## RPL21 (60S ribosomal protein L21) in Gallus gallus

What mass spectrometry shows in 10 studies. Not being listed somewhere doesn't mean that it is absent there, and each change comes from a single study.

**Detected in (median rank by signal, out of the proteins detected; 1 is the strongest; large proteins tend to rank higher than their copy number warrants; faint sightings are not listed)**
* chondrogenic micromass culture; #110 of 5900 (1 study)
* DT40 cells; #300 of 5100 (2 studies, 280 to 330)
* liver; #290 of 3300 (2 studies, 180 to 400)
* skeletal muscle; #190 of 1000 (1 study)
* bursa of Fabricius (Gallus gallus with Reticuloendotheliosis virus); #510 of 5600 (1 study)
* midbrain; #850 of 5800 (1 study)
* brain; #1200 of 6300 (1 study)
* breast muscle; #610 of 1300 (1 study)

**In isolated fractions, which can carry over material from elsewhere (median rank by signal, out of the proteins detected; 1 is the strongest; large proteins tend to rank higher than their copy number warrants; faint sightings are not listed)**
* DT40 cells, chromatin; #680 of 4200 (1 study)

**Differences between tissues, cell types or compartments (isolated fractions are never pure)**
* Gallus gallus embryo cells; migrasomes (collagen) vs cell body: 2.3-fold higher (n=3)